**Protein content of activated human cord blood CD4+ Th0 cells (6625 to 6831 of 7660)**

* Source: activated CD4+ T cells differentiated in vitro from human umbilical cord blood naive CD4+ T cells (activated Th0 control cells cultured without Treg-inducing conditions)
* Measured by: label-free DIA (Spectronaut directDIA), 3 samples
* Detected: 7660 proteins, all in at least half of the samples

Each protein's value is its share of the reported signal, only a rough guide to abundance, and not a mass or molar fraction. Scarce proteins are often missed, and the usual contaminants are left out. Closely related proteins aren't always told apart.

| rank | gene | protein | share (ppm) | found in |
| --- | --- | --- | --- | --- |
| 6625 | INPP4A | Inositol polyphosphate-4-phosphatase type I A | 1.5 | 3/3 |
| 6626 | SIPA1L3 | Signal-induced proliferation-associated 1-like protein 3 | 1.5 | 3/3 |
| 6627 | ZBED2 | Zinc finger BED domain-containing protein 2 | 1.5 | 3/3 |
| 6628 | FOXRED2 | FAD-dependent oxidoreductase domain-containing protein 2 | 1.5 | 3/3 |
| 6629 | PASK | PAS domain-containing serine/threonine-protein kinase | 1.5 | 3/3 |
| 6630 | RXYLT1 | Ribitol-5-phosphate xylosyltransferase 1 | 1.5 | 3/3 |
| 6631 | TBC1D24 | TBC1 domain family member 24 | 1.5 | 3/3 |
| 6632 | DNAAF10 | Dynein axonemal assembly factor 10 | 1.5 | 3/3 |
| 6633 | PGGT1B | Geranylgeranyl transferase type-1 subunit beta | 1.5 | 3/3 |
| 6634 | KLHL22 | Kelch-like protein 22 | 1.5 | 3/3 |
| 6635 | NXT1 | NTF2-related export protein 1 | 1.5 | 3/3 |
| 6636 | PANK2 | Pantothenate kinase 2, mitochondrial | 1.5 | 3/3 |
| 6637 | TBC1D1 | TBC1 domain family member 1 | 1.5 | 3/3 |
| 6638 | TNRC6A | Trinucleotide repeat-containing gene 6A protein | 1.5 | 3/3 |
| 6639 | CDT1 | DNA replication factor Cdt1 | 1.5 | 3/3 |
| 6640 | RNF25 | E3 ubiquitin-protein ligase RNF25 | 1.5 | 3/3 |
| 6641 | AP3M2 | AP-3 complex subunit mu-2 | 1.5 | 3/3 |
| 6642 | NEU3 | Sialidase-3 | 1.5 | 3/3 |
| 6643 | WDR54 | WD repeat-containing protein 54 | 1.5 | 3/3 |
| 6644 | CFAP410 | Cilia- and flagella-associated protein 410 | 1.5 | 3/3 |
| 6645 | H2BC26 | Histone H2B type 3-B | 1.5 | 3/3 |
| 6646 | RAPGEF6 | Rap guanine nucleotide exchange factor 6 | 1.5 | 3/3 |
| 6647 | EGLN1 | Egl nine homolog 1 | 1.5 | 3/3 |
| 6648 | FHL2 | Four and a half LIM domains protein 2 | 1.5 | 3/3 |
| 6649 | TRAV26-2 | T cell receptor alpha variable 26-2 | 1.5 | 3/3 |
| 6650 | PRXL2C | Peroxiredoxin-like 2C | 1.5 | 3/3 |
| 6651 | TRABD2A | Metalloprotease TIKI1 | 1.5 | 3/3 |
| 6652 | KXD1 | KxDL motif-containing protein 1 | 1.5 | 3/3 |
| 6653 | NR3C1 | Glucocorticoid receptor | 1.5 | 3/3 |
| 6654 | PARG | Poly(ADP-ribose) glycohydrolase | 1.5 | 3/3 |
| 6655 | B3GALNT2 | UDP-GalNAc:beta-1,3-N-acetylgalactosaminyltransferase 2 | 1.5 | 3/3 |
| 6656 | KIF18A | Kinesin-like protein KIF18A | 1.5 | 3/3 |
| 6657 | FBXL3 | F-box/LRR-repeat protein 3 | 1.5 | 3/3 |
| 6658 | ADIPOR1 | Adiponectin receptor protein 1 | 1.5 | 3/3 |
| 6659 | MNAT1 | CDK-activating kinase assembly factor MAT1 | 1.5 | 3/3 |
| 6660 | ARL2BP | ADP-ribosylation factor-like protein 2-binding protein | 1.5 | 3/3 |
| 6661 | RHOC | Rho-related GTP-binding protein RhoC | 1.5 | 3/3 |
| 6662 | SNX19 | Sorting nexin-19 | 1.5 | 3/3 |
| 6663 | INPP5B | Type II inositol 1,4,5-trisphosphate 5-phosphatase | 1.5 | 3/3 |
| 6664 | SULT1B1 | Sulfotransferase 1B1 | 1.5 | 3/3 |
| 6665 | CAPN2 | Calpain-2 catalytic subunit | 1.5 | 3/3 |
| 6666 | USP30 | Ubiquitin carboxyl-terminal hydrolase 30 | 1.5 | 3/3 |
| 6667 | GORAB | RAB6-interacting golgin | 1.5 | 3/3 |
| 6668 | TATDN1 | Deoxyribonuclease TATDN1 | 1.5 | 3/3 |
| 6669 | RFNG | Beta-1,3-N-acetylglucosaminyltransferase radical fringe | 1.5 | 3/3 |
| 6670 | TBC1D22B | TBC1 domain family member 22B | 1.5 | 3/3 |
| 6671 | METAP1D | Methionine aminopeptidase 1D, mitochondrial | 1.5 | 3/3 |
| 6672 | RAD51AP1 | RAD51-associated protein 1 | 1.5 | 3/3 |
| 6673 | DHX40 | Probable ATP-dependent RNA helicase DHX40 | 1.5 | 3/3 |
| 6674 | GSTM2 | Glutathione S-transferase Mu 2 | 1.5 | 3/3 |
| 6675 | CHST9 | Carbohydrate sulfotransferase 9 | 1.5 | 3/3 |
| 6676 | ABHD4 | (Lyso)-N-acylphosphatidylethanolamine lipase | 1.5 | 3/3 |
| 6677 | ZBTB45 | Zinc finger and BTB domain-containing protein 45 | 1.5 | 3/3 |
| 6678 | SLC43A1 | Large neutral amino acids transporter small subunit 3 | 1.5 | 3/3 |
| 6679 | TSC2 | Tuberin | 1.5 | 3/3 |
| 6680 | FEM1B | Protein fem-1 homolog B | 1.5 | 3/3 |
| 6681 | MAF1 | Repressor of RNA polymerase III transcription MAF1 homolog | 1.4 | 3/3 |
| 6682 | AFF3 | AF4/FMR2 family member 3 | 1.4 | 3/3 |
| 6683 | BNIP2 | BCL2/adenovirus E1B 19 kDa protein-interacting protein 2 | 1.4 | 3/3 |
| 6684 | ZNF574 | Zinc finger protein 574 | 1.4 | 3/3 |
| 6685 | BRK1 | Protein BRICK1 | 1.4 | 3/3 |
| 6686 | CEP68 | Centrosomal protein of 68 kDa | 1.4 | 3/3 |
| 6687 | HERPUD2 | Homocysteine-responsive endoplasmic reticulum-resident ubiquitin-like domain member 2 protein | 1.4 | 3/3 |
| 6688 | TRIM11 | E3 ubiquitin-protein ligase TRIM11 | 1.4 | 3/3 |
| 6689 | HEBP2 | Heme-binding protein 2 | 1.4 | 3/3 |
| 6690 | POP5 | Ribonuclease P/MRP protein subunit POP5 | 1.4 | 3/3 |
| 6691 | TPCN1 | Two pore channel protein 1 | 1.4 | 3/3 |
| 6692 | MED7 | Mediator of RNA polymerase II transcription subunit 7 | 1.4 | 3/3 |
| 6693 | HEATR6 | HEAT repeat-containing protein 6 | 1.4 | 3/3 |
| 6694 | LRRC20 | Leucine-rich repeat-containing protein 20 | 1.4 | 3/3 |
| 6695 | NEK1 | Serine/threonine-protein kinase Nek1 | 1.4 | 3/3 |
| 6696 | HIP1 | Huntingtin-interacting protein 1 | 1.4 | 3/3 |
| 6697 | USP22 | Ubiquitin carboxyl-terminal hydrolase 22 | 1.4 | 3/3 |
| 6698 | MON1B | Vacuolar fusion protein MON1 homolog B | 1.4 | 3/3 |
| 6699 | TMEM268 | Transmembrane protein 268 | 1.4 | 3/3 |
| 6700 | R3HDM1 | R3H domain-containing protein 1 | 1.4 | 3/3 |
| 6701 | MED25 | Mediator of RNA polymerase II transcription subunit 25 | 1.4 | 3/3 |
| 6702 | COL6A2 | Collagen alpha-2(VI) chain | 1.4 | 3/3 |
| 6703 | FANCB | Fanconi anemia group B protein | 1.4 | 3/3 |
| 6704 | GPC1 | Glypican-1 | 1.4 | 3/3 |
| 6705 | C9orf72 | Guanine nucleotide exchange factor C9orf72 | 1.4 | 3/3 |
| 6706 | FUT4 | Alpha-(1,3)-fucosyltransferase 4 | 1.4 | 3/3 |
| 6707 | STK11 | Serine/threonine-protein kinase STK11 | 1.4 | 3/3 |
| 6708 | IQCB1 | IQ calmodulin-binding motif-containing protein 1 | 1.4 | 3/3 |
| 6709 | PPP1R14B | Protein phosphatase 1 regulatory subunit 14B | 1.4 | 3/3 |
| 6710 | TTPAL | Alpha-tocopherol transfer protein-like | 1.4 | 3/3 |
| 6711 | USP12 | Ubiquitin carboxyl-terminal hydrolase 12 | 1.4 | 3/3 |
| 6712 | MTMR3 | Phosphatidylinositol-3,5-bisphosphate 3-phosphatase MTMR3 | 1.4 | 3/3 |
| 6713 | MANBA | Beta-mannosidase | 1.4 | 3/3 |
| 6714 | HELB | DNA helicase B | 1.4 | 3/3 |
| 6715 | CSPP1 | Centrosome and spindle pole-associated protein 1 | 1.4 | 3/3 |
| 6716 | SENP2 | Sentrin-specific protease 2 | 1.4 | 3/3 |
| 6717 | TNFRSF25 | Tumor necrosis factor receptor superfamily member 25 | 1.4 | 3/3 |
| 6718 | EPB41L5 | Band 4.1-like protein 5 | 1.4 | 3/3 |
| 6719 | PIAS3 | E3 SUMO-protein ligase PIAS3 | 1.4 | 3/3 |
| 6720 | TRIP10 | Cdc42-interacting protein 4 | 1.4 | 3/3 |
| 6721 | NLRP7 | NACHT, LRR and PYD domains-containing protein 7 | 1.4 | 3/3 |
| 6722 | HBA1 | Hemoglobin subunit alpha | 1.4 | 3/3 |
| 6723 | XYLT1 | Xylosyltransferase 1 | 1.4 | 3/3 |
| 6724 | PJA2 | E3 ubiquitin-protein ligase Praja-2 | 1.4 | 3/3 |
| 6725 | GMEB2 | Glucocorticoid modulatory element-binding protein 2 | 1.4 | 3/3 |
| 6726 | GIMAP8 | GTPase IMAP family member 8 | 1.4 | 3/3 |
| 6727 | FBXO46 | F-box only protein 46 | 1.4 | 3/3 |
| 6728 | ZNF519 | Zinc finger protein 519 | 1.4 | 3/3 |
| 6729 | OSBPL1A | Oxysterol-binding protein-related protein 1 | 1.4 | 3/3 |
| 6730 | AMDHD2 | N-acetylglucosamine-6-phosphate deacetylase | 1.4 | 3/3 |
| 6731 | PRMT6 | Protein arginine N-methyltransferase 6 | 1.4 | 3/3 |
| 6732 | SETDB2 | Histone-lysine N-methyltransferase SETDB2 | 1.4 | 3/3 |
| 6733 | MED31 | Mediator of RNA polymerase II transcription subunit 31 | 1.4 | 3/3 |
| 6734 | SCD5 | Stearoyl-CoA desaturase 5 | 1.4 | 3/3 |
| 6735 | ZSCAN5A | Zinc finger and SCAN domain-containing protein 5A | 1.4 | 3/3 |
| 6736 | KIAA0753 | Protein moonraker | 1.4 | 3/3 |
| 6737 | NBEAL2 | Neurobeachin-like protein 2 | 1.4 | 3/3 |
| 6738 | FOXJ2 | Forkhead box protein J2 | 1.4 | 3/3 |
| 6739 | USP38 | Ubiquitin carboxyl-terminal hydrolase 38 | 1.4 | 3/3 |
| 6740 | NUDT12 | NAD-capped RNA hydrolase NUDT12 | 1.4 | 3/3 |
| 6741 | HOMER1 | Homer protein homolog 1 | 1.4 | 3/3 |
| 6742 | FCGRT | IgG receptor FcRn large subunit p51 | 1.4 | 3/3 |
| 6743 | ZNF146 | Zinc finger protein OZF | 1.4 | 3/3 |
| 6744 | PIK3C2A | Phosphatidylinositol 4-phosphate 3-kinase C2 domain-containing subunit alpha | 1.4 | 3/3 |
| 6745 | ARFIP1 | Arfaptin-1 | 1.4 | 3/3 |
| 6746 | DNA2 | DNA replication ATP-dependent helicase/nuclease DNA2 | 1.3 | 3/3 |
| 6747 | SNAPC1 | snRNA-activating protein complex subunit 1 | 1.3 | 3/3 |
| 6748 | BCL3 | B-cell lymphoma 3 protein | 1.3 | 3/3 |
| 6749 | ISG20 | Interferon-stimulated gene 20 kDa protein | 1.3 | 3/3 |
| 6750 | RAD9A | Cell cycle checkpoint control protein RAD9A | 1.3 | 3/3 |
| 6751 | SPAG5 | Sperm-associated antigen 5 | 1.3 | 3/3 |
| 6752 | ATP13A2 | Polyamine-transporting ATPase 13A2 | 1.3 | 3/3 |
| 6753 | STRADA | STE20-related kinase adapter protein alpha | 1.3 | 3/3 |
| 6754 | POLR3K | DNA-directed RNA polymerase III subunit RPC10 | 1.3 | 3/3 |
| 6755 | NHS | Actin remodeling regulator NHS | 1.3 | 3/3 |
| 6756 | KAT2B | Histone acetyltransferase KAT2B | 1.3 | 3/3 |
| 6757 | PIGL | N-acetylglucosaminyl-phosphatidylinositol de-N-acetylase | 1.3 | 3/3 |
| 6758 | TSSC4 | U5 small nuclear ribonucleoprotein TSSC4 | 1.3 | 3/3 |
| 6759 | RTL8C | Retrotransposon Gag-like protein 8C | 1.3 | 3/3 |
| 6760 | JAZF1 | Juxtaposed with another zinc finger protein 1 | 1.3 | 3/3 |
| 6761 | CFDP1 | Craniofacial development protein 1 | 1.3 | 3/3 |
| 6762 | C19orf53 | Leydig cell tumor 10 kDa protein homolog | 1.3 | 3/3 |
| 6763 | LIN37 | Protein lin-37 homolog | 1.3 | 3/3 |
| 6764 | CCNDBP1 | Cyclin-D1-binding protein 1 | 1.3 | 3/3 |
| 6765 | OGFOD1 | Prolyl 3-hydroxylase OGFOD1 | 1.3 | 3/3 |
| 6766 | GPN1 | GPN-loop GTPase 1 | 1.3 | 3/3 |
| 6767 | CEP20 | Centrosomal protein 20 | 1.3 | 3/3 |
| 6768 | MOCS3 | Adenylyltransferase and sulfurtransferase MOCS3 | 1.3 | 3/3 |
| 6769 | VPS13D | Intermembrane lipid transfer protein VPS13D | 1.3 | 3/3 |
| 6770 | IFI30 | Gamma-interferon-inducible lysosomal thiol reductase | 1.3 | 3/3 |
| 6771 | SYNGR3 | Synaptogyrin-3 | 1.3 | 3/3 |
| 6772 | HIC2 | Hypermethylated in cancer 2 protein | 1.3 | 3/3 |
| 6773 | KLHL15 | Kelch-like protein 15 | 1.3 | 3/3 |
| 6774 | SAMD4B | Protein Smaug homolog 2 | 1.3 | 3/3 |
| 6775 | TUBE1 | Tubulin epsilon chain | 1.3 | 3/3 |
| 6776 | TRIB3 | Tribbles homolog 3 | 1.3 | 3/3 |
| 6777 | GFOD1 | Glucose-fructose oxidoreductase domain-containing protein 1 | 1.3 | 3/3 |
| 6778 | FNTB | Protein farnesyltransferase subunit beta | 1.3 | 3/3 |
| 6779 | PHTF2 | Protein PHTF2 | 1.3 | 3/3 |
| 6780 | KLC4 | Kinesin light chain 4 | 1.3 | 3/3 |
| 6781 | TCF12 | Transcription factor 12 | 1.3 | 3/3 |
| 6782 | SMAD1/SMAD5 | Mothers against decapentaplegic homolog 1 | 1.3 | 3/3 |
| 6783 | NUDT2 | Bis(5'-nucleosyl)-tetraphosphatase [asymmetrical] | 1.3 | 3/3 |
| 6784 | PPM1M | Protein phosphatase 1M | 1.3 | 3/3 |
| 6785 | SLC66A2 | Solute carrier family 66 member 2 | 1.3 | 3/3 |
| 6786 | ESPL1 | Separin | 1.3 | 3/3 |
| 6787 | HSD11B1 | 11-beta-hydroxysteroid dehydrogenase 1 | 1.3 | 3/3 |
| 6788 | PPP4R2 | Serine/threonine-protein phosphatase 4 regulatory subunit 2 | 1.3 | 3/3 |
| 6789 | HDDC3 | Guanosine-3',5'-bis(diphosphate) 3'-pyrophosphohydrolase MESH1 | 1.3 | 3/3 |
| 6790 | USP28 | Ubiquitin carboxyl-terminal hydrolase 28 | 1.3 | 3/3 |
| 6791 | ZSCAN25 | Zinc finger and SCAN domain-containing protein 25 | 1.3 | 3/3 |
| 6792 | TNFAIP8L1 | Tumor necrosis factor alpha-induced protein 8-like protein 1 | 1.3 | 3/3 |
| 6793 | FLCN | Folliculin | 1.3 | 3/3 |
| 6794 | RAD17 | Cell cycle checkpoint protein RAD17 | 1.3 | 3/3 |
| 6795 | CENPE | Centromere-associated protein E | 1.3 | 3/3 |
| 6796 | CINP | Cyclin-dependent kinase 2-interacting protein | 1.3 | 3/3 |
| 6797 | PLAGL2 | Zinc finger protein PLAGL2 | 1.3 | 3/3 |
| 6798 | DPH2 | 2-(3-amino-3-carboxypropyl)histidine synthase subunit 2 | 1.3 | 3/3 |
| 6799 | AP5B1 | AP-5 complex subunit beta-1 | 1.3 | 3/3 |
| 6800 | IFIT5 | Interferon-induced protein with tetratricopeptide repeats 5 | 1.3 | 3/3 |
| 6801 | UBASH3B | Ubiquitin-associated and SH3 domain-containing protein B | 1.3 | 3/3 |
| 6802 | FANCF | Fanconi anemia group F protein | 1.3 | 3/3 |
| 6803 | QPCT | Glutaminyl-peptide cyclotransferase | 1.3 | 3/3 |
| 6804 | DDHD2 | Triacylglycerol hydrolase DDHD2 | 1.3 | 3/3 |
| 6805 | STXBP5 | Syntaxin-binding protein 5 | 1.3 | 3/3 |
| 6806 | NFKBIB | NF-kappa-B inhibitor beta | 1.3 | 3/3 |
| 6807 | ZNF827 | Zinc finger protein 827 | 1.3 | 3/3 |
| 6808 | SPRY1 | Protein sprouty homolog 1 | 1.3 | 3/3 |
| 6809 | SIAE | Sialate O-acetylesterase | 1.3 | 3/3 |
| 6810 | CAPN15 | Calpain-15 | 1.3 | 3/3 |
| 6811 | ZFP62 | Zinc finger protein 62 homolog | 1.3 | 3/3 |
| 6812 | DUS1L | tRNA-dihydrouridine(16/17) synthase [NAD(P)(+)]-like | 1.3 | 3/3 |
| 6813 | TANGO6 | Transport and Golgi organization protein 6 homolog | 1.3 | 3/3 |
| 6814 | SCAPER | S phase cyclin A-associated protein in the endoplasmic reticulum | 1.2 | 3/3 |
| 6815 | KDELR1 | ER lumen protein-retaining receptor 1 | 1.2 | 3/3 |
| 6816 | PGAP1 | GPI inositol-deacylase | 1.2 | 3/3 |
| 6817 | NMNAT3 | Nicotinamide/nicotinic acid mononucleotide adenylyltransferase 3 | 1.2 | 3/3 |
| 6818 | PTPN9 | Tyrosine-protein phosphatase non-receptor type 9 | 1.2 | 3/3 |
| 6819 | PARD6A | Partitioning defective 6 homolog alpha | 1.2 | 3/3 |
| 6820 | TMEM260 | Protein O-mannosyl-transferase TMEM260 | 1.2 | 3/3 |
| 6821 | GNPDA2 | Glucosamine-6-phosphate deaminase 2 | 1.2 | 3/3 |
| 6822 | DENND4A | C-myc promoter-binding protein | 1.2 | 3/3 |
| 6823 | LIMK2 | LIM domain kinase 2 | 1.2 | 3/3 |
| 6824 | SNX30 | Sorting nexin-30 | 1.2 | 3/3 |
| 6825 | GTF2E1 | General transcription factor IIE subunit 1 | 1.2 | 3/3 |
| 6826 | FANCM | Fanconi anemia group M protein | 1.2 | 3/3 |
| 6827 | CASZ1 | Zinc finger protein castor homolog 1 | 1.2 | 2/3 |
| 6828 | DTX2 | Probable E3 ubiquitin-protein ligase DTX2 | 1.2 | 3/3 |
| 6829 | POLR3H | DNA-directed RNA polymerase III subunit RPC8 | 1.2 | 3/3 |
| 6830 | NFATC2IP | NFATC2-interacting protein | 1.2 | 3/3 |
| 6831 | PPP1R16B | Protein phosphatase 1 regulatory inhibitor subunit 16B | 1.2 | 3/3 |